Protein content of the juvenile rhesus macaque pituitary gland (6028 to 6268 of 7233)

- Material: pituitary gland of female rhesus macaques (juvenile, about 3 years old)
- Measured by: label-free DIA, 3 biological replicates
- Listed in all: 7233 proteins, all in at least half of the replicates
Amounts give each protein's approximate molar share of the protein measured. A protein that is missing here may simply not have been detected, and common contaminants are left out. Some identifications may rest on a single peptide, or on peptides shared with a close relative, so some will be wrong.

- PM20D2, Xaa-Arg dipeptidase [F6TN77]: 3.6 ppm
- EDEM2, alpha-1,2-Mannosidase [H9ER27]: 3.6 ppm, detected in 2 of 3
- PRKD2, Serine/threonine-protein kinase [F7ES71]: 3.6 ppm
- PROC, Vitamin K-dependent protein C [A0A1D5QSH6]: 3.6 ppm
- HECA, Hdc homolog, cell cycle regulator [F6U5H3]: 3.6 ppm
- ENTPD2, Ectonucleoside triphosphate diphosphohydrolase 2 [F7C527]: 3.6 ppm, detected in 2 of 3
- MFSD6L, Major facilitator superfamily domain containing 6 like [F6UB16]: 3.6 ppm
- FARP2, FERM, ARHGEF and pleckstrin domain-containing protein 2 [F7BN41]: 3.6 ppm
- MRPS30, Mitochondrial ribosomal protein S30 [F7FT74]: 3.6 ppm
- EFNB3, Ephrin-B3 [G7NIH1]: 3.6 ppm
- MAFG, Transcription factor MafG [F6TMU6]: 3.6 ppm, detected in 2 of 3
- OTUD4, OTU domain-containing protein 4 [A0A1D5QKQ9]: 3.6 ppm
- WDSUB1, WD repeat, SAM and U-box domain-containing protein 1 [F7HQV7]: 3.6 ppm
- FBXW11, F-box and WD repeat domain containing 11 [A0A1D5QPH5]: 3.6 ppm
- SDF2, Stromal cell-derived factor 2 [G7NGK2]: 3.6 ppm
- GID8, GID complex subunit 8 homolog [F6U494]: 3.6 ppm
- TRABD, TraB domain containing [F7C8C7]: 3.5 ppm
- CHTOP, Chromatin target of PRMT1 [F6VBS9]: 3.5 ppm
- ANAPC1, Anaphase-promoting complex subunit 1 [A0A1D5QRW3]: 3.5 ppm
- A0A1D5QGA4: 3.5 ppm, detected in 2 of 3
- NIBAN1, Niban apoptosis regulator 1 [F7CXT6]: 3.5 ppm
- A0A1D5Q3G2: 3.5 ppm
- REEP3, Receptor expression-enhancing protein [A0A1D5R101]: 3.5 ppm
- IPO13, Importin-13 [G7MGL9]: 3.5 ppm
- ZFAND1, AN1-type zinc finger protein 1 [H9Z260]: 3.5 ppm
- EGK_00082, GPI ethanolamine phosphate transferase 2 [G7MG66]: 3.5 ppm
- MCM2, DNA replication licensing factor MCM2 [F7HLV9]: 3.5 ppm
- CIAO3, Cytosolic iron-sulfur assembly component 3 [F7HDS4]: 3.5 ppm
- DCTPP1, dCTP pyrophosphatase 1 [A0A1D5QTQ8]: 3.5 ppm, detected in 2 of 3
- A0A1D5RAC9: 3.5 ppm
- NDST1, N-deacetylase and N-sulfotransferase 1 [F6PL92]: 3.5 ppm
- LYZF1, Lysozyme C [G7N7L9]: 3.5 ppm
- SPATS2L, SPATS2-like protein isoform a [A0A1D5Q2L8]: 3.5 ppm
- SEC14L2, SEC14 like lipid binding 2 [F6T8F9]: 3.5 ppm
- EHHADH, Peroxisomal bifunctional enzyme [F7GFA8]: 3.5 ppm, detected in 2 of 3
- A0A1D5RH16: 3.5 ppm
- PREX1, Phosphatidylinositol 3,4,5-trisphosphate-dependent Rac exchanger 1 protein [F6WVV6]: 3.5 ppm
- F7GHV7: 3.5 ppm
- F6QUD5: 3.5 ppm
- TRMT6, tRNA (adenine(58)-N(1))-methyltransferase non-catalytic subunit TRM6 [F6RWA5]: 3.5 ppm
- EGK_19449, Enoyl-CoA hydratase domain-containing protein 3, mitochondrial [G7N1K5]: 3.5 ppm, detected in 2 of 3
- EGK_11500, TATA element modulatory factor 1 TATA binding domain-containing protein [G7MKX2]: 3.5 ppm
- A0A1D5Q187: 3.5 ppm, detected in 2 of 3
- MTNAP1, Mitochondrial nucleoid associated protein 1 [F7C2L2]: 3.5 ppm
- TAP1, Antigen peptide transporter 1 [H9F6T0]: 3.5 ppm
- AKTIP, AKT-interacting protein [A0A1D5QUZ4]: 3.5 ppm
- SFXN5, Sidoreflexin [A0A1D5R390]: 3.5 ppm
- ARHGAP6, Rho GTPase activating protein 6 [F7CG72]: 3.5 ppm
- F7DZP0: 3.5 ppm
- TACC1, Transforming acidic coiled-coil containing protein 1 [F6QPV2]: 3.5 ppm
- PANK2, pantothenate kinase [F7FW50]: 3.5 ppm
- GPN3, GPN-loop GTPase 3 [A0A1D5QQK9]: 3.5 ppm, detected in 2 of 3
- EFR3A, Protein EFR3 homolog A [H9FRT5]: 3.5 ppm
- LUZP1, Leucine zipper protein 1 [A0A1D5Q724]: 3.5 ppm
- I2CVM6: 3.5 ppm
- PGS1, CDP-diacylglycerol--glycerol-3-phosphate 3-phosphatidyltransferase [F7HSB2]: 3.5 ppm
- RGCC, Regulator of cell cycle [F6PM60]: 3.5 ppm, detected in 2 of 3
- CLIC2, Chloride intracellular channel protein 2 [F6YUR9]: 3.5 ppm
- MGRN1, E3 ubiquitin-protein ligase [F7FXG6]: 3.5 ppm
- SLC9A6, Sodium/hydrogen exchanger [F7GHK4]: 3.5 ppm
- BUD23, 18S rRNA (guanine-N(7))-methyltransferase [A0A1D5Q4C9]: 3.5 ppm, detected in 2 of 3
- MFSD10, Major facilitator superfamily domain-containing protein 10 [G7MFT3]: 3.5 ppm
- USP35, Ubiquitin specific peptidase 35 [F7HK70]: 3.5 ppm
- F6WTR8: 3.5 ppm
- ATG2B, Autophagy related 2B [F6PWT8]: 3.5 ppm
- VCPKMT, Protein N-lysine methyltransferase METTL21D [A0A1D5QPX5]: 3.5 ppm
- F7ALX8: 3.5 ppm
- GBP1, Interferon-induced guanylate-binding protein 1 [H9Z7N1]: 3.4 ppm
- CCNT2, Cyclin-T2 isoform b [F6SJ63]: 3.4 ppm
- SFRS14, SURP and G-patch domain-containing protein 2 [G7NNF9]: 3.4 ppm
- IGF2BP2, Insulin-like growth factor 2 mRNA-binding protein 2 [F7F9A6]: 3.4 ppm
- CPVL, Carboxypeptidase [F6WTX1]: 3.4 ppm
- CCDC126, Coiled-coil domain containing 126 [F6VKK5]: 3.4 ppm, detected in 2 of 3
- A0A1C9J7S5, Lymphocyte function-associated antigen 3: 3.4 ppm, detected in 2 of 3
- KIAA0319, KIAA0319 [A0A1D5Q2P4]: 3.4 ppm
- GCC2, GRIP and coiled-coil domain containing 2 [F6UF21]: 3.4 ppm
- ASTN1, Astrotactin 1 [F7EAI5]: 3.4 ppm
- PWWP3A, PWWP domain containing 3A, DNA repair factor [F6VGC0]: 3.4 ppm, detected in 2 of 3
- A0A1D5RA97: 3.4 ppm
- PAPPA2, Pappalysin 2 [F7EAV1]: 3.4 ppm
- EGK_05113, Nuclear receptor coactivator [G7N9J2]: 3.4 ppm, detected in 2 of 3
- EGK_04303, CAP-Gly domain-containing protein [G7N627]: 3.4 ppm
- KCTD10, Potassium channel tetramerization domain containing 10 [A0A1D5Q9X2]: 3.4 ppm
- SIN3B, Paired amphipathic helix protein Sin3b [F6YZ56]: 3.4 ppm
- RAI1, Retinoic acid induced 1 [F7E488]: 3.4 ppm
- TECPR2, Tectonin beta-propeller repeat containing 2 [A0A1D5QL40]: 3.4 ppm
- PIP5K1C, Phosphatidylinositol-4-phosphate 5-kinase type 1 gamma [A0A1D5RHG7]: 3.4 ppm
- A0A1D5RKM3: 3.4 ppm
- PIK3R2, Phosphatidylinositol 3-kinase regulatory subunit beta [F7EP57]: 3.4 ppm
- F7G390: 3.4 ppm, detected in 2 of 3
- CPEB3, Cytoplasmic polyadenylation element binding protein 3 [A0A1D5R3E7]: 3.4 ppm
- PCDH1, Protocadherin 1 [A0A1D5QHG9]: 3.4 ppm
- BANP, Protein BANP [A0A1D5REK1]: 3.4 ppm
- KLHDC2, Kelch domain-containing protein 2 [F7AKA8]: 3.4 ppm
- TP53BP2, Tumor protein p53 binding protein 2 [F6TIP7]: 3.4 ppm
- HDAC4, Histone deacetylase [F6VW34]: 3.4 ppm
- A0A1D5R6R6: 3.4 ppm
- ZER1, Protein zer-1 homolog [G7NFR5]: 3.4 ppm
- CNST, Consortin, connexin sorting protein [F6W7Z8]: 3.4 ppm
- EGK_01969, eEF1A lysine and N-terminal methyltransferase [G7MFC2]: 3.4 ppm
- A0A1D5RFN0: 3.4 ppm
- TTC13, Tetratricopeptide repeat domain 13 [F6TL87]: 3.4 ppm
- TGFB1I1, Transforming growth factor beta-1-induced transcript 1 protein [A0A1D5QK16]: 3.4 ppm
- A0A1D5RHY2: 3.4 ppm
- TSR1, Pre-rRNA-processing protein TSR1 homolog [A0A1D5R0N3]: 3.4 ppm
- SARAF, Store-operated calcium entry-associated regulatory factor [F7BVH6]: 3.4 ppm
- F7GLH5: 3.4 ppm
- ATAT1, Alpha-tubulin N-acetyltransferase 1 [F7BQ00]: 3.4 ppm
- C15orf17, Uncharacterized protein C15orf17 [H9EV71]: 3.4 ppm
- HIP1R, Huntingtin-interacting protein 1-related protein [F6VW84]: 3.4 ppm
- GDPD5, Glycerophosphodiester phosphodiesterase domain containing 5 [F7A790]: 3.4 ppm, detected in 2 of 3
- WIPI1, WD repeat domain phosphoinositide-interacting protein 1 [F7F2W8]: 3.4 ppm, detected in 2 of 3
- F7HRA7: 3.4 ppm
- F7F3F4: 3.4 ppm, detected in 2 of 3
- A0A1D5Q2H8: 3.4 ppm, detected in 2 of 3
- TPGS1, Tubulin polyglutamylase complex subunit 1 [A0A1D5QZB4]: 3.4 ppm
- CCDC43, Coiled-coil domain-containing protein 43 [F6TL42]: 3.4 ppm
- KIAA0100, KIAA0100 [A0A1D5Q1M8]: 3.4 ppm
- EP400, E1A-binding protein p400 [F7F7Z2]: 3.4 ppm
- DHRS7B, Dehydrogenase/reductase SDR family member 7B [A0A1D5QKN8]: 3.4 ppm
- SASH1, SAM and SH3 domain-containing protein 1 [A0A1D5Q9M6]: 3.4 ppm
- MSMO1, C-4 methylsterol oxidase isoform 1 [F7HR97]: 3.4 ppm
- F7E7A7: 3.4 ppm, detected in 2 of 3
- INTS13, Cell cycle regulator Mat89Bb homolog [H9FX01]: 3.3 ppm
- F7D8B2: 3.3 ppm
- F7G7E9: 3.3 ppm
- PLAAT3, Group XVI phospholipase A2 [F6W115]: 3.3 ppm
- TBC1D20, TBC1 domain family member 20 [A0A1D5QVA1]: 3.3 ppm, detected in 2 of 3
- EGK_03470, Complex 1 LYR protein domain-containing protein [F7A7R3]: 3.3 ppm
- BECN1, Beclin-1 [A0A1D5R9M3]: 3.3 ppm
- WASF3, Wiskott-Aldrich syndrome protein family member [F7DDF0]: 3.3 ppm
- CRTC2, CREB-regulated transcription coactivator 2 [F7AMV1]: 3.3 ppm
- DGKB, Diacylglycerol kinase [H9FQL5]: 3.3 ppm, detected in 2 of 3
- F7GRE8: 3.3 ppm
- ATP5SL, Distal membrane-arm assembly complex protein 2 [H9ZAM8]: 3.3 ppm
- EGK_00034, Huntingtin [G7MFT1]: 3.3 ppm
- NKAP, NFKB activating protein [F7EB44]: 3.3 ppm
- SH3BP1, SH3 domain binding protein 1 [F6QUV4]: 3.3 ppm, detected in 2 of 3
- A0A1D5QWI3: 3.3 ppm
- DENND4C, DENN domain containing 4C [F7HT26]: 3.3 ppm
- WDR81, WD repeat-containing protein 81 [F7BTV8]: 3.3 ppm
- ITFG2, Integrin alpha FG-GAP repeat containing 2 [F6SX92]: 3.3 ppm
- DNAJB6, DnaJ heat shock protein family (Hsp40) member B6 [A0A1D5Q434]: 3.3 ppm, detected in 2 of 3
- DNLZ, DNL-type zinc finger [F7DSH9]: 3.3 ppm, detected in 2 of 3
- MRPS21, 28S ribosomal protein S21, mitochondrial [G7MDH3]: 3.3 ppm
- NAA25, N-alpha-acetyltransferase 25, NatB auxiliary subunit [F6QVJ9]: 3.3 ppm
- A0A1D5QG00: 3.3 ppm, detected in 2 of 3
- TSEN34, tRNA-splicing endonuclease subunit Sen34 [F7H3C1]: 3.3 ppm
- C13H2orf49, Ashwin [F6V435]: 3.3 ppm
- EGK_21395, Ig-like domain-containing protein [G8F1Q1]: 3.3 ppm
- GEMIN5, Gem-associated protein 5 [F7HTP5]: 3.3 ppm
- KAT7, Histone acetyltransferase [A0A1D5QD58]: 3.3 ppm
- CDK18, cyclin-dependent kinase [F6Z598]: 3.3 ppm
- DDX47, RNA helicase [F7DMZ9]: 3.3 ppm
- AGPAT4, 1-acyl-sn-glycerol-3-phosphate acyltransferase delta [G7MR08]: 3.3 ppm
- ABLIM2, Actin binding LIM protein family member 2 [A0A1D5RFI2]: 3.3 ppm
- DSTYK, Dual serine/threonine and tyrosine protein kinase [F7BH26]: 3.3 ppm
- F6VY60: 3.3 ppm
- SMG9, Nonsense-mediated mRNA decay factor SMG9 [F7G749]: 3.3 ppm
- RAB26, small monomeric GTPase [F7HI22]: 3.3 ppm, detected in 2 of 3
- F6VNP2: 3.3 ppm
- RHAG, Ammonium transporter Rh type A [F7HDD1]: 3.3 ppm, detected in 2 of 3
- ACOT8, Acyl-coenzyme A thioesterase 8 [F7G1E9]: 3.3 ppm
- UTP4, UTP4 small subunit processome component [F6UF95]: 3.3 ppm
- A0A1D5R789: 3.3 ppm
- DMWD, DM1 locus, WD repeat containing [F7GBX0]: 3.3 ppm
- SFT2D2, Vesicle transport protein [F7H6K9]: 3.3 ppm
- PRKAB1, 5'-AMP-activated protein kinase subunit beta-1 [F7GTI4]: 3.3 ppm
- A0A1D5Q579: 3.2 ppm, detected in 2 of 3
- EGK_18829, Bifunctional 3'-5' exonuclease/ATP-dependent helicase WRN [G7MZ24]: 3.2 ppm
- SCAP, Sterol regulatory element-binding protein cleavage-activating protein [H9FRI8]: 3.2 ppm
- BPTF, Bromodomain PHD finger transcription factor [F6ZW73]: 3.2 ppm
- AP5Z1, Adaptor related protein complex 5 subunit zeta 1 [F6WXU7]: 3.2 ppm
- AJM1, Apical junction component 1 homolog [F7AJL4]: 3.2 ppm
- F7DQV4: 3.2 ppm
- KDM2A, [histone H3]-dimethyl-L-lysine(36) demethylase [A0A1D5QK19]: 3.2 ppm
- A0A1D5QBR1: 3.2 ppm, detected in 2 of 3
- RB1CC1, RB1-inducible coiled-coil protein 1 [A0A1D5QD68]: 3.2 ppm
- PPP6R1, Protein phosphatase 6 regulatory subunit 1 [F7AF94]: 3.2 ppm
- GPC1, Glypican-1 [H9EWH5]: 3.2 ppm
- EGK_19969, Copper homeostasis protein cutC homolog [G7N0W5]: 3.2 ppm
- A0A1D5QRP7: 3.2 ppm
- USP19, Ubiquitin carboxyl-terminal hydrolase 19 [F7GZU8]: 3.2 ppm
- PSME4, Proteasome activator subunit 4 [A0A1D5QFR6]: 3.2 ppm
- NADSYN1, Glutamine-dependent NAD(+) synthetase [F7B8T2]: 3.2 ppm, detected in 2 of 3
- TDP2, Tyrosyl-DNA phosphodiesterase 2 [F6PMX6]: 3.2 ppm
- EGK_06024, Protein FON [G7NCF9]: 3.2 ppm
- F7FYY3: 3.2 ppm, detected in 2 of 3
- TCTN3, Tectonic family member 3 [F7DRP1]: 3.2 ppm
- G7MXM0: 3.2 ppm
- EGK_03188, Selenoprotein O [G7N4E1]: 3.2 ppm
- STMN2, Stathmin [A0A1D5Q6C7]: 3.2 ppm, detected in 2 of 3
- EGK_11359, E3 ubiquitin-protein ligase [F7G2R1]: 3.2 ppm
- TANC2, Tetratricopeptide repeat, ankyrin repeat and coiled-coil containing 2 [A0A1D5R659]: 3.2 ppm
- HCLS1, Hematopoietic lineage cell-specific protein [A0A1D5Q7U6]: 3.2 ppm, detected in 2 of 3
- CACNA2D2, Calcium voltage-gated channel auxiliary subunit alpha2delta 2 [F7F5S9]: 3.2 ppm, detected in 2 of 3
- EGK_18578, tRNA (adenine(58)-N(1))-methyltransferase catalytic subunit TRMT61A [F6R4J7]: 3.2 ppm
- NOXA1, NADPH oxidase activator 1 [F7B8N9]: 3.2 ppm
- HYPK, Huntingtin interacting protein K [G7MX15]: 3.2 ppm
- ABL1, Tyrosine-protein kinase [F7EH78]: 3.2 ppm
- MUL1, Mitochondrial ubiquitin ligase activator of NFKB 1 [F7EZL0]: 3.2 ppm
- PPP1R9A, Protein phosphatase 1 regulatory subunit 9A [A0A1D5QXY8]: 3.2 ppm
- A0A1D5Q5Y3: 3.2 ppm
- A0A1D5QV81: 3.2 ppm
- BIVM, DNA excision repair protein ERCC-5 [F6YM39]: 3.2 ppm
- PITPNC1, Cytoplasmic phosphatidylinositol transfer protein 1 [H9FST2]: 3.2 ppm, detected in 2 of 3
- LEPROT, Leptin receptor gene-related protein [A0A1D5QKZ6]: 3.2 ppm
- A0A1D5QIR0: 3.2 ppm
- EXD3, Putative exonuclease mut-7 homolog [H9FDF5]: 3.2 ppm
- TSC22D2, TSC22 domain family member 2 [G7MJI6]: 3.2 ppm, detected in 2 of 3
- MTRF1L, Peptide chain release factor 1-like, mitochondrial [H9FW31]: 3.2 ppm
- ARHGAP12, Rho GTPase-activating protein 12 [F6SEY9]: 3.1 ppm
- VARS2, Valine--tRNA ligase, mitochondrial [H9EWP0]: 3.1 ppm
- F7CH76: 3.1 ppm
- A0A1D5RJJ7: 3.1 ppm
- EGK_14782, Ral guanine nucleotide dissociation stimulator-like 2 [G7MRQ1]: 3.1 ppm
- AHR, Aryl hydrocarbon receptor [F6VNI3]: 3.1 ppm
- LOC714514, Complement C3 [A0A1D5QCC0]: 3.1 ppm
- DEPDC5, GATOR1 complex protein DEPDC5 [H9G2B6]: 3.1 ppm
- DENND3, DENN domain-containing protein 3 [A0A1D5R6M6]: 3.1 ppm
- PPP2R5C, Serine/threonine-protein phosphatase 2A 56 kDa regulatory subunit [A0A1D5R4Q2]: 3.1 ppm, detected in 2 of 3
- RIOX2, Bifunctional lysine-specific demethylase and histidyl-hydroxylase [F7DPH7]: 3.1 ppm
- TUBA8, Tubulin alpha chain [F6SAA0]: 3.1 ppm
- A0A1D5RKV8: 3.1 ppm, detected in 2 of 3
- BRIX1, Ribosome biogenesis protein BRX1 homolog [A0A1D5RA59]: 3.1 ppm
- AZU1, Azurocidin [F6QFF9]: 3.1 ppm
- PTPRG, Receptor-type tyrosine-protein phosphatase gamma [F7EHH7]: 3.1 ppm
- A0A1D5QJL0: 3.1 ppm
- RIN1, Ras and Rab interactor 1 [F6XMS0]: 3.1 ppm
- NAPRT, Nicotinate phosphoribosyltransferase [F7GRT0]: 3.1 ppm
- A0A0H4LFQ9, Immunglobulin light chain variable region: 3.1 ppm, detected in 2 of 3
- NAA20, N-alpha-acetyltransferase 20 [G7N327]: 3.1 ppm
- F7EX02: 3.1 ppm
- PHACTR2, Phosphatase and actin regulator [F7GEF0]: 3.1 ppm, detected in 2 of 3
- A0A1D5Q7W8: 3.1 ppm
- USP34, Ubiquitin carboxyl-terminal hydrolase 34 [A0A1D5Q8H2]: 3.1 ppm
- TRIM27, Zinc finger protein RFP [A0A1D5Q9P9]: 3.1 ppm
- SEPSECS, O-phosphoseryl-tRNA(Sec) selenium transferase [F7G5F9]: 3.1 ppm
- EGK_09442, Endoplasmic reticulum resident protein 58 [G7NJK7]: 3.1 ppm, detected in 2 of 3
- F6QCX2: 3.1 ppm
- A0A1D5QD25: 3.1 ppm, detected in 2 of 3